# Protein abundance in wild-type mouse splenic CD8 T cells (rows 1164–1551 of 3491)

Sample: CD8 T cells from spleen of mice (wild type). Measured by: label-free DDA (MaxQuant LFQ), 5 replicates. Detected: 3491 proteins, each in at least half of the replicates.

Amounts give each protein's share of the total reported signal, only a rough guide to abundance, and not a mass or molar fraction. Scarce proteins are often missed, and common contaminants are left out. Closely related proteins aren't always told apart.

1164. Rpl34 Large ribosomal subunit protein eL34; 110 ppm
1165. Caprin1 Caprin-1; 110 ppm
1166. Ubxn7 UBX domain-containing protein 7; 110 ppm
1167. Rbm28 RNA-binding protein 28; 110 ppm
1168. Vps4b Vacuolar protein sorting-associated protein 4B; 110 ppm
1169. Eif4a2 Eukaryotic initiation factor 4A-II; 110 ppm
1170. Fen1 Flap endonuclease 1; 110 ppm
1171. Pdlim2 PDZ and LIM domain protein 2; 110 ppm
1172. Eif2a Eukaryotic translation initiation factor 2A; 110 ppm
1173. Usp9x Ubiquitin carboxyl-terminal hydrolase 9X; 110 ppm
1174. Elob Elongin-B; 110 ppm
1175. Snx5 Sorting nexin-5; 110 ppm
1176. Znf22 Zinc finger protein 22; 110 ppm
1177. Vps52 Vacuolar protein sorting-associated protein 52 homolog; 110 ppm
1178. Ada Adenosine deaminase; 110 ppm
1179. Ap2m1 AP-2 complex subunit mu; 110 ppm
1180. FAM120A Constitutive coactivator of PPAR-gamma-like protein 1; 110 ppm
1181. Hspa14 Heat shock 70 kDa protein 14; 110 ppm
1182. Ubap2l Ubiquitin-associated protein 2-like; 110 ppm
1183. Ldhb L-lactate dehydrogenase B chain; 110 ppm
1184. Impdh1 Inosine-5'-monophosphate dehydrogenase 1; 110 ppm
1185. Chil3 Chitinase-like protein 3; 110 ppm
1186. Ubqln1 Ubiquilin-1; 110 ppm
1187. Pold1 DNA polymerase delta catalytic subunit; 110 ppm
1188. Qdpr Dihydropteridine reductase; 110 ppm
1189. Polr2e DNA-directed RNA polymerases I, II, and III subunit RPABC1; 110 ppm
1190. Dync1li1 Cytoplasmic dynein 1 light intermediate chain 1; 110 ppm
1191. Rpa2 Replication protein A 32 kDa subunit; 110 ppm
1192. Ik Protein Red; 110 ppm
1193. Xpo7 Exportin-7; 110 ppm
1194. Glg1 Golgi apparatus protein 1; 110 ppm
1195. Ywhaq 14-3-3 protein theta; 110 ppm
1196. Ddx19a ATP-dependent RNA helicase DDX19A; 110 ppm
1197. Tmx3 Protein disulfide-isomerase TMX3; 110 ppm
1198. Rela Transcription factor p65; 110 ppm
1199. Aars1 Alanine--tRNA ligase, cytoplasmic; 110 ppm
1200. Stk17b Serine/threonine-protein kinase 17B; 110 ppm
1201. Hnrnpdl Heterogeneous nuclear ribonucleoprotein D-like; 110 ppm
1202. Ftsj3 pre-rRNA 2'-O-ribose RNA methyltransferase FTSJ3; 110 ppm
1203. Rab18 Ras-related protein Rab-18; 110 ppm
1204. Camk2g Calcium/calmodulin-dependent protein kinase type II subunit gamma; 110 ppm
1205. Nup214 Nuclear pore complex protein Nup214; 110 ppm
1206. Stn1 CST complex subunit STN1; 110 ppm
1207. Psmd13 26S proteasome non-ATPase regulatory subunit 13; 110 ppm
1208. Crnkl1 Crooked neck-like protein 1; 110 ppm
1209. Itpr3 Inositol 1,4,5-trisphosphate-gated calcium channel ITPR3; 110 ppm
1210. Gusb Beta-glucuronidase; 110 ppm
1211. QNG1 Queuosine 5'-phosphate N-glycosylase/hydrolase; 110 ppm
1212. Hacd3 Very-long-chain (3R)-3-hydroxyacyl-CoA dehydratase 3; 110 ppm
1213. Samm50 Sorting and assembly machinery component 50 homolog; 110 ppm
1214. Sltm SAFB-like transcription modulator; 100 ppm
1215. Timm44 Mitochondrial import inner membrane translocase subunit TIM44; 100 ppm
1216. Arrb2 Beta-arrestin-2; 100 ppm
1217. Nup50 Nuclear pore complex protein Nup50; 100 ppm
1218. Arhgef2 Rho guanine nucleotide exchange factor 2; 100 ppm
1219. Thbs1 Thrombospondin-1; 100 ppm
1220. Ap1g1 AP-1 complex subunit gamma-1; 100 ppm
1221. Bcat2 Branched-chain-amino-acid aminotransferase, mitochondrial; 100 ppm
1222. Smndc1 Survival of motor neuron-related-splicing factor 30; 100 ppm
1223. Agk Acylglycerol kinase, mitochondrial; 100 ppm
1224. Pdxk Pyridoxal kinase; 100 ppm
1225. Pdcd6 Programmed cell death protein 6; 100 ppm
1226. Cds2 Phosphatidate cytidylyltransferase 2; 100 ppm
1227. Cstf2 Cleavage stimulation factor subunit 2; 100 ppm
1228. Mtdh Protein LYRIC; 100 ppm
1229. Kpna4 Importin subunit alpha-3; 100 ppm
1230. 2210010C04Rik Peptidase S1 domain-containing protein; 100 ppm
1231. Fip1l1 Pre-mRNA 3'-end-processing factor FIP1; 100 ppm
1232. Tomm70 Mitochondrial import receptor subunit TOM70; 100 ppm
1233. Nampt Nicotinamide phosphoribosyltransferase; 100 ppm
1234. Aqr RNA helicase aquarius; 100 ppm
1235. Snx1 Sorting nexin-1; 100 ppm
1236. Drg1 Developmentally-regulated GTP-binding protein 1; 100 ppm
1237. Clint1 Clathrin interactor 1; 100 ppm
1238. Gimap1 GTPase IMAP family member 1; 100 ppm
1239. Dnajc9 DnaJ homolog subfamily C member 9; 100 ppm
1240. Prp4k Serine/threonine-protein kinase PRP4 homolog; 100 ppm
1241. Gbp3 Guanylate-binding protein 3; 100 ppm
1242. Thyn1 Thymocyte nuclear protein 1; 100 ppm
1243. Exosc7 Exosome complex exonuclease RRP42; 100 ppm
1244. Iars1 Isoleucine--tRNA ligase, cytoplasmic; 100 ppm
1245. Prpf38b Pre-mRNA-splicing factor 38B; 100 ppm
1246. Lrrc59 Leucine-rich repeat-containing protein 59; 100 ppm
1247. Myl1/Myl3 Myosin light chain 1/3, skeletal muscle isoform; 100 ppm
1248. Mapre1 Microtubule-associated protein RP/EB family member 1; 100 ppm
1249. Shmt1 Serine hydroxymethyltransferase, cytosolic; 100 ppm
1250. Cenpv Centromere protein V; 99 ppm
1251. Sms Spermine synthase; 99 ppm
1252. Tuba1a/Tuba3a Tubulin alpha-1A chain; 99 ppm
1253. Prps2 Ribose-phosphate pyrophosphokinase 2; 99 ppm
1254. Agfg1 Arf-GAP domain and FG repeat-containing protein 1; 99 ppm
1255. Nt5c3b 7-methylguanosine phosphate-specific 5'-nucleotidase; 99 ppm
1256. RtcA RNA 3'-terminal phosphate cyclase; 98 ppm
1257. Zbp1 Z-DNA-binding protein 1; 98 ppm
1258. Ndufs7 NADH dehydrogenase [ubiquinone] iron-sulfur protein 7, mitochondrial; 98 ppm
1259. Emd Emerin; 98 ppm
1260. Hadh Hydroxyacyl-coenzyme A dehydrogenase, mitochondrial; 98 ppm
1261. Cul3 Cullin-3; 98 ppm
1262. Akr1b10 Aldo_ket_red domain-containing protein; 97 ppm
1263. Exosc8 Exosome complex component RRP43; 97 ppm
1264. Ifi203 Interferon-activable protein 203; 97 ppm
1265. Plek Pleckstrin; 97 ppm
1266. Msh6 DNA mismatch repair protein Msh6; 97 ppm
1267. Snrpf Small nuclear ribonucleoprotein F; 97 ppm
1268. Dnajb11 DnaJ homolog subfamily B member 11; 96 ppm
1269. Arf6 ADP-ribosylation factor 6; 96 ppm
1270. Copz1 Coatomer subunit zeta-1; 96 ppm
1271. Uso1 General vesicular transport factor p115; 96 ppm
1272. Tfip11 Tuftelin-interacting protein 11; 96 ppm
1273. Arhgap30 Rho GTPase-activating protein 30; 96 ppm
1274. Calu Calumenin; 96 ppm
1275. Aifm1 Apoptosis-inducing factor 1, mitochondrial; 96 ppm
1276. Xab2 Pre-mRNA-splicing factor SYF1; 96 ppm
1277. Pip4k2a Phosphatidylinositol 5-phosphate 4-kinase type-2 alpha; 96 ppm
1278. Hdhd5 Haloacid dehalogenase-like hydrolase domain-containing 5; 96 ppm
1279. Aldh2 Aldehyde dehydrogenase, mitochondrial; 96 ppm
1280. Snrpe Small nuclear ribonucleoprotein E; 95 ppm
1281. Wbp11 WW domain-binding protein 11; 95 ppm
1282. Rbm10 RNA-binding protein 10; 95 ppm
1283. Mta1 Metastasis-associated protein MTA1; 95 ppm
1284. Cbl E3 ubiquitin-protein ligase CBL; 95 ppm
1285. Scamp3 Secretory carrier-associated membrane protein 3; 95 ppm
1286. Ahctf1 Protein ELYS; 95 ppm
1287. Fyb1 FYN-binding protein 1; 94 ppm
1288. Nup107 Nuclear pore complex protein Nup107; 94 ppm
1289. Arhgap15 Rho GTPase-activating protein 15; 94 ppm
1290. Hdlbp Vigilin; 94 ppm
1291. Mlec Malectin; 94 ppm
1292. Elac2 Zinc phosphodiesterase ELAC protein 2; 94 ppm
1293. Aip AH receptor-interacting protein; 94 ppm
1294. Cmah Cytidine monophosphate-N-acetylneuraminic acid hydroxylase; 94 ppm
1295. Cpsf2 Cleavage and polyadenylation specificity factor subunit 2; 93 ppm
1296. Def6 Differentially expressed in FDCP 6; 93 ppm
1297. Manba Beta-mannosidase; 93 ppm
1298. Zc3h11a Zinc finger CCCH domain-containing protein 11A; 93 ppm
1299. Selenof Selenoprotein F; 93 ppm
1300. Eif3j1/Eif3j2 Eukaryotic translation initiation factor 3 subunit J-A; 93 ppm
1301. Srsf4 Serine/arginine-rich splicing factor 4; 93 ppm
1302. Mark2 Serine/threonine-protein kinase MARK2; 93 ppm
1303. Pdlim5 PDZ and LIM domain protein 5; 93 ppm
1304. Mrm1 rRNA methyltransferase 1, mitochondrial; 93 ppm
1305. Gzma Granzyme A; 93 ppm
1306. Ngp Neutrophilic granule protein; 93 ppm
1307. Aimp2 Aminoacyl tRNA synthase complex-interacting multifunctional protein 2; 93 ppm
1308. Prrc2c Protein PRRC2C; 92 ppm
1309. Cstf3 Cleavage stimulation factor subunit 3; 92 ppm
1310. Cc2d1b Coiled-coil and C2 domain-containing protein 1B; 92 ppm
1311. Slc25a13 Electrogenic aspartate/glutamate antiporter SLC25A13, mitochondrial; 92 ppm
1312. Acyp1 Acylphosphatase-1; 92 ppm
1313. Fth1 Ferritin heavy chain; 92 ppm
1314. Ctss Cathepsin S; 92 ppm
1315. Psmd8 26S proteasome non-ATPase regulatory subunit 8; 92 ppm
1316. Pum3 Pumilio homolog 3; 92 ppm
1317. Cox6b1 Cytochrome c oxidase subunit 6B1; 92 ppm
1318. Sbf1 Myotubularin-related protein 5; 91 ppm
1319. Akap8 A-kinase anchor protein 8; 91 ppm
1320. Gtf2b Transcription initiation factor IIB; 91 ppm
1321. Pcca Propionyl-CoA carboxylase alpha chain, mitochondrial; 91 ppm
1322. Nop10 H/ACA ribonucleoprotein complex subunit 3; 91 ppm
1323. Ddi2 Protein DDI1 homolog 2; 91 ppm
1324. Riox2 Ribosomal oxygenase 2; 91 ppm
1325. Lnpep Leucyl-cystinyl aminopeptidase; 91 ppm
1326. Ogt UDP-N-acetylglucosamine--peptide N-acetylglucosaminyltransferase 110 kDa subunit; 91 ppm
1327. Nasp Nuclear autoantigenic sperm protein; 91 ppm
1328. Thumpd1 THUMP domain-containing protein 1; 91 ppm
1329. Ppp3cb Serine/threonine-protein phosphatase 2B catalytic subunit beta isoform; 91 ppm
1330. Cisd2 CDGSH iron-sulfur domain-containing protein 2; 90 ppm
1331. Znf207 BUB3-interacting and GLEBS motif-containing protein ZNF207; 90 ppm
1332. Map2k2 Dual specificity mitogen-activated protein kinase kinase 2; 89 ppm
1333. Aldh4a1 Delta-1-pyrroline-5-carboxylate dehydrogenase, mitochondrial; 89 ppm
1334. Mat2b Methionine adenosyltransferase 2 subunit beta; 89 ppm
1335. Ap2a2 AP-2 complex subunit alpha-2; 89 ppm
1336. Adpgk ADP-dependent glucokinase; 89 ppm
1337. Cd47 Leukocyte surface antigen CD47; 89 ppm
1338. Tecr Very-long-chain enoyl-CoA reductase; 89 ppm
1339. Hpcal1/Hpca Hippocalcin-like protein 1; 89 ppm
1340. Rbm15 RNA-binding protein 15; 89 ppm
1341. Xpnpep1 Xaa-Pro aminopeptidase 1; 89 ppm
1342. Atl3 Atlastin-3; 88 ppm
1343. Ndufs6 NADH dehydrogenase [ubiquinone] iron-sulfur protein 6, mitochondrial; 88 ppm
1344. Dffa DNA fragmentation factor subunit alpha; 88 ppm
1345. Ssr4 Translocon-associated protein subunit delta; 88 ppm
1346. Rnps1 RNA-binding protein with serine-rich domain 1; 88 ppm
1347. Dync1i2 Cytoplasmic dynein 1 intermediate chain 2; 88 ppm
1348. Ppa2 Inorganic pyrophosphatase 2, mitochondrial; 88 ppm
1349. Ppp1cc Serine/threonine-protein phosphatase PP1-gamma catalytic subunit; 88 ppm
1350. Txndc5 Thioredoxin domain-containing protein 5; 88 ppm
1351. Uchl5 Ubiquitin carboxyl-terminal hydrolase isozyme L5; 88 ppm
1352. Wdr36 WD repeat domain 36; 88 ppm
1353. Elf1 ETS-related transcription factor Elf-1; 87 ppm
1354. Por NADPH--cytochrome P450 reductase; 87 ppm
1355. Gabpa GA-binding protein alpha chain; 87 ppm
1356. Taf15 TATA-binding protein-associated factor 2N; 87 ppm
1357. Ap3b1 AP-3 complex subunit beta-1; 87 ppm
1358. Dnttip2 Deoxynucleotidyltransferase terminal-interacting protein 2; 87 ppm
1359. Uba7 Ubiquitin-like modifier-activating enzyme 7; 87 ppm
1360. Erp29 Endoplasmic reticulum resident protein 29; 86 ppm
1361. Hpf1 Histone PARylation factor 1; 86 ppm
1362. Gimap5 GTPase IMAP family member 5; 86 ppm
1363. Gnb1 Guanine nucleotide-binding protein G(I)/G(S)/G(T) subunit beta-1; 86 ppm
1364. Dnajc2 DnaJ homolog subfamily C member 2; 86 ppm
1365. Abcf2 ATP-binding cassette sub-family F member 2; 86 ppm
1366. Crip1 Cysteine-rich protein 1; 86 ppm
1367. Stat6 Signal transducer and transcription activator 6; 86 ppm
1368. Larp1 La-related protein 1; 86 ppm
1369. Rps26 Small ribosomal subunit protein eS26; 86 ppm
1370. Utp20 Small subunit processome component 20 homolog; 86 ppm
1371. Prmt5 Protein arginine N-methyltransferase 5; 86 ppm
1372. Bop1 Ribosome biogenesis protein BOP1; 85 ppm
1373. Tbl3 Transducin beta-like protein 3; 85 ppm
1374. Prkaa1 5'-AMP-activated protein kinase catalytic subunit alpha-1; 85 ppm
1375. Thoc2 THO complex subunit 2; 84 ppm
1376. Sdhb Succinate dehydrogenase [ubiquinone] iron-sulfur subunit, mitochondrial; 84 ppm
1377. Lman2 Vesicular integral-membrane protein VIP36; 84 ppm
1378. Pafah1b2 Platelet-activating factor acetylhydrolase IB subunit alpha2; 84 ppm
1379. Hsdl2 Hydroxysteroid dehydrogenase-like protein 2; 84 ppm
1380. Ncbp3 Nuclear cap-binding protein subunit 3; 84 ppm
1381. Hsd17b11 Estradiol 17-beta-dehydrogenase 11; 84 ppm
1382. Iah1 Isoamyl acetate-hydrolyzing esterase 1 homolog; 84 ppm
1383. Gmppb Mannose-1-phosphate guanylyltransferase catalytic subunit beta; 84 ppm
1384. Tmed5 Transmembrane emp24 domain-containing protein 5; 84 ppm
1385. Capns1 Calpain small subunit 1; 83 ppm
1386. Rbm22 Pre-mRNA-splicing factor RBM22; 83 ppm
1387. Mdn1 Midasin; 83 ppm
1388. Nop14 Nucleolar protein 14; 83 ppm
1389. Afg3l2 Mitochondrial inner membrane m-AAA protease component AFG3L2; 83 ppm
1390. Ddx27 Probable ATP-dependent RNA helicase DDX27; 83 ppm
1391. Ca2 Carbonic anhydrase 2; 83 ppm
1392. Vps26b Vacuolar protein sorting-associated protein 26B; 83 ppm
1393. Bcl11b B-cell lymphoma/leukemia 11B; 83 ppm
1394. Ctps1 CTP synthase 1; 83 ppm
1395. Rpp30 Ribonuclease P protein subunit p30; 82 ppm
1396. Prex1 Phosphatidylinositol 3,4,5-trisphosphate-dependent Rac exchanger 1 protein; 82 ppm
1397. Rbbp7 Histone-binding protein RBBP7; 82 ppm
1398. Morc3 MORC family CW-type zinc finger protein 3; 82 ppm
1399. Emg1 Ribosomal RNA small subunit methyltransferase NEP1; 82 ppm
1400. Ilk Scaffold protein ILK; 82 ppm
1401. Wdr46 WD repeat-containing protein 46; 82 ppm
1402. Edc4 Enhancer of mRNA-decapping protein 4; 82 ppm
1403. Birc6 Dual E2 ubiquitin-conjugating enzyme/E3 ubiquitin-protein ligase BIRC6; 82 ppm
1404. Zranb2 Zinc finger Ran-binding domain-containing protein 2; 82 ppm
1405. Pccb Propionyl-CoA carboxylase beta chain, mitochondrial; 82 ppm
1406. Tbc1d15 TBC1 domain family member 15; 82 ppm
1407. Gpd1l Glycerol-3-phosphate dehydrogenase 1-like protein; 82 ppm
1408. Smarcb1 SWI/SNF-related matrix-associated actin-dependent regulator of chromatin subfamily B member 1; 82 ppm
1409. Hexa Beta-hexosaminidase subunit alpha; 81 ppm
1410. Abcb7 Iron-sulfur clusters transporter ABCB7, mitochondrial; 81 ppm
1411. Bzw1 eIF5-mimic protein 2; 81 ppm
1412. Gpx4 Phospholipid hydroperoxide glutathione peroxidase GPX4; 81 ppm
1413. Tmx2 Thioredoxin-related transmembrane protein 2; 81 ppm
1414. Trrap Transformation/transcription domain-associated protein; 81 ppm
1415. Mta3 Metastasis-associated protein MTA3; 81 ppm
1416. Echs1 Enoyl-CoA hydratase, mitochondrial; 81 ppm
1417. Sgpl1 Sphingosine-1-phosphate lyase 1; 80 ppm
1418. Wdr12 Ribosome biogenesis protein WDR12; 80 ppm
1419. Arih1 E3 ubiquitin-protein ligase ARIH1; 80 ppm
1420. Ppp1r8 Nuclear inhibitor of protein phosphatase 1; 80 ppm
1421. Poldip3 Polymerase delta-interacting protein 3; 80 ppm
1422. Mapk14 Mitogen-activated protein kinase 14; 80 ppm
1423. Exosc9 Exosome complex component RRP45; 80 ppm
1424. Cdkn2aip CDKN2A-interacting protein; 80 ppm
1425. Pkn1 Serine/threonine-protein kinase N1; 80 ppm
1426. Dhx8 ATP-dependent RNA helicase DHX8; 79 ppm
1427. Acat2 Acetyl-CoA acetyltransferase, cytosolic; 79 ppm
1428. Ints3 Integrator complex subunit 3; 79 ppm
1429. Pnn Pinin; 79 ppm
1430. Grhpr Glyoxylate reductase/hydroxypyruvate reductase; 79 ppm
1431. Exosc10 Exosome complex component 10; 79 ppm
1432. Efhd2 EF-hand domain-containing protein D2; 78 ppm
1433. Rps6ka1 Ribosomal protein S6 kinase alpha-1; 78 ppm
1434. Scfd1 Sec1 family domain-containing protein 1; 78 ppm
1435. Acsl5 Long-chain-fatty-acid--CoA ligase 5; 78 ppm
1436. Utp14a U3 small nucleolar RNA-associated protein 14 homolog A; 78 ppm
1437. Erh Enhancer of rudimentary homolog; 78 ppm
1438. Cdk11b Cyclin-dependent kinase 11B; 78 ppm
1439. Msra Mitochondrial peptide methionine sulfoxide reductase; 78 ppm
1440. Tecpr1 Tectonin beta-propeller repeat-containing protein 1; 78 ppm
1441. Map2k1 Dual specificity mitogen-activated protein kinase kinase 1; 78 ppm
1442. Camk2d Calcium/calmodulin-dependent protein kinase type II subunit delta; 78 ppm
1443. Osgep tRNA N6-adenosine threonylcarbamoyltransferase; 78 ppm
1444. Srp68 Signal recognition particle subunit SRP68; 78 ppm
1445. Hdgfl3 Hepatoma-derived growth factor-related protein 3; 77 ppm
1446. Spcs1 Signal peptidase complex subunit 1; 77 ppm
1447. Arf4 ADP-ribosylation factor 4; 77 ppm
1448. Prkcb Protein kinase C beta type; 76 ppm
1449. Gmip GEM-interacting protein; 76 ppm
1450. Dbt Lipoamide acyltransferase component of branched-chain alpha-keto acid dehydrogenase complex, mitochondrial; 76 ppm
1451. Sap18 Histone deacetylase complex subunit SAP18; 76 ppm
1452. Ppat Amidophosphoribosyltransferase; 76 ppm
1453. Atad3a ATPase family AAA domain-containing protein 3A; 76 ppm
1454. Znf512 Zinc finger protein 512; 76 ppm
1455. Gtf2f1 General transcription factor IIF subunit 1; 76 ppm
1456. Psmb6 Proteasome subunit beta type-6; 76 ppm
1457. Chchd3 MICOS complex subunit Mic19; 76 ppm
1458. Kat7 Histone acetyltransferase KAT7; 75 ppm
1459. Ecpas Proteasome adapter and scaffold protein ECM29; 75 ppm
1460. Ppie Peptidyl-prolyl cis-trans isomerase E; 75 ppm
1461. Rnf2 E3 ubiquitin-protein ligase RING2; 75 ppm
1462. Prkch Protein kinase C eta type; 75 ppm
1463. Polr2h DNA-directed RNA polymerases I, II, and III subunit RPABC3; 75 ppm
1464. Nutf2 Nuclear transport factor 2; 75 ppm
1465. Ndufs8 NADH dehydrogenase [ubiquinone] iron-sulfur protein 8, mitochondrial; 75 ppm
1466. Nae1 NEDD8-activating enzyme E1 regulatory subunit; 75 ppm
1467. Aldh3a2 Aldehyde dehydrogenase family 3 member A2; 75 ppm
1468. Slc25a20 Mitochondrial carnitine/acylcarnitine carrier protein; 75 ppm
1469. Ndufs4 NADH dehydrogenase [ubiquinone] iron-sulfur protein 4, mitochondrial; 75 ppm
1470. Pes1 Pescadillo homolog; 75 ppm
1471. Ctdp1 RNA polymerase II subunit A C-terminal domain phosphatase; 75 ppm
1472. Atrx Transcriptional regulator ATRX; 75 ppm
1473. Wdr5 WD repeat-containing protein 5; 74 ppm
1474. Snrpb/Snrpn Small nuclear ribonucleoprotein-associated protein B; 74 ppm
1475. Srsf11 Serine/arginine-rich-splicing factor 11; 74 ppm
1476. Nfkb2 Nuclear factor NF-kappa-B p100 subunit; 74 ppm
1477. Snrpg Small nuclear ribonucleoprotein G; 74 ppm
1478. Mtpn Myotrophin; 74 ppm
1479. Alg5 Dolichyl-phosphate beta-glucosyltransferase; 74 ppm
1480. Ifi35 Interferon-induced 35 kDa protein homolog; 73 ppm
1481. Tpp1 Tripeptidyl-peptidase 1; 73 ppm
1482. Atox1 Copper transport protein ATOX1; 73 ppm
1483. Cyth4 Cytohesin-4; 73 ppm
1484. Tiprl TIP41-like protein; 72 ppm
1485. Stk26 Serine/threonine-protein kinase 26; 72 ppm
1486. Nifk MKI67 FHA domain-interacting nucleolar phosphoprotein; 72 ppm
1487. Ccdc47 PAT complex subunit CCDC47; 72 ppm
1488. Nrdc Nardilysin; 72 ppm
1489. Igh Igh protein; 72 ppm
1490. Npc2 NPC intracellular cholesterol transporter 2; 72 ppm
1491. Larp7 La-related protein 7; 72 ppm
1492. Ncoa5 Nuclear receptor coactivator 5; 72 ppm
1493. Snx12 Sorting nexin-12; 72 ppm
1494. Myo9b Unconventional myosin-IXb; 71 ppm
1495. Grk6 G protein-coupled receptor kinase 6; 71 ppm
1496. Ipo5 Importin-5; 71 ppm
1497. Rab21 Ras-related protein Rab-21; 71 ppm
1498. Rab8b Ras-related protein Rab-8B; 71 ppm
1499. Atp13a1 Endoplasmic reticulum transmembrane helix translocase; 71 ppm
1500. Timm50 Mitochondrial import inner membrane translocase subunit TIM50; 71 ppm
1501. Ptpn11 Tyrosine-protein phosphatase non-receptor type 11; 70 ppm
1502. Snx6 Sorting nexin-6; 70 ppm
1503. Pgls 6-phosphogluconolactonase; 70 ppm
1504. Rhot1 Mitochondrial Rho GTPase 1; 70 ppm
1505. Gsdmd Gasdermin-D; 70 ppm
1506. Rtf1 RNA polymerase-associated protein RTF1 homolog; 70 ppm
1507. Dnajc3 DnaJ homolog subfamily C member 3; 70 ppm
1508. Nrbp1 Nuclear receptor-binding protein; 70 ppm
1509. Nol6 Nucleolar protein 6; 70 ppm
1510. Cirbp Cold-inducible RNA-binding protein; 70 ppm
1511. Nfatc2 Nuclear factor of activated T-cells, cytoplasmic 2; 69 ppm
1512. Cfdp1 Craniofacial development protein 1; 69 ppm
1513. Map1s Microtubule-associated protein 1S; 69 ppm
1514. Pus7 Pseudouridylate synthase 7 homolog; 69 ppm
1515. Asl Argininosuccinate lyase; 69 ppm
1516. Ap1g2 AP-1 complex subunit gamma-like 2; 69 ppm
1517. Hint1 Adenosine 5'-monophosphoramidase HINT1; 69 ppm
1518. Rftn1 Raftlin; 69 ppm
1519. Fis1 Mitochondrial fission 1 protein; 69 ppm
1520. Irf3 Interferon regulatory factor 3; 68 ppm
1521. Fkbp8 Peptidyl-prolyl cis-trans isomerase FKBP8; 68 ppm
1522. Ubash3a Ubiquitin-associated and SH3 domain-containing protein A; 68 ppm
1523. Asrgl1 Isoaspartyl peptidase/L-asparaginase; 68 ppm
1524. Nup35 Nucleoporin NUP35; 68 ppm
1525. Ints1 Integrator complex subunit 1; 68 ppm
1526. Nit1 Deaminated glutathione amidase; 68 ppm
1527. Eml3 Echinoderm microtubule-associated protein-like 3; 68 ppm
1528. Lypla2 Acyl-protein thioesterase 2; 68 ppm
1529. Nub1 NEDD8 ultimate buster 1; 68 ppm
1530. Ccm2 Cerebral cavernous malformations protein 2 homolog; 68 ppm
1531. Pwp2 Periodic tryptophan protein 2 homolog; 67 ppm
1532. Sec24b SEC24 homolog B, COPII coat complex component; 67 ppm
1533. Cpt1a Carnitine O-palmitoyltransferase 1, liver isoform; 67 ppm
1534. Get3 ATPase GET3; 67 ppm
1535. Ppm1b Protein phosphatase 1B; 67 ppm
1536. Cops5 COP9 signalosome complex subunit 5; 67 ppm
1537. Rngtt mRNA-capping enzyme; 67 ppm
1538. Ppp6r3 Serine/threonine-protein phosphatase 6 regulatory subunit 3; 67 ppm
1539. Inpp5b Type II inositol 1,4,5-trisphosphate 5-phosphatase; 67 ppm
1540. Naglu Alpha-N-acetylglucosaminidase; 66 ppm
1541. Cyth1 Cytohesin-1; 66 ppm
1542. Ndufs5 NADH dehydrogenase [ubiquinone] iron-sulfur protein 5; 66 ppm
1543. Mki67 Proliferation marker protein Ki-67; 66 ppm
1544. Nudt5 ADP-sugar pyrophosphatase; 66 ppm
1545. Tsn Translin; 66 ppm
1546. Cul5 Cullin-5; 66 ppm
1547. Gstt2 Glutathione S-transferase theta-2; 66 ppm
1548. Gna13 Guanine nucleotide-binding protein subunit alpha-13; 66 ppm
1549. Eif1 Eukaryotic translation initiation factor 1; 66 ppm
1550. Pde12 2',5'-phosphodiesterase 12; 66 ppm
1551. Ppp5c Serine/threonine-protein phosphatase 5; 66 ppm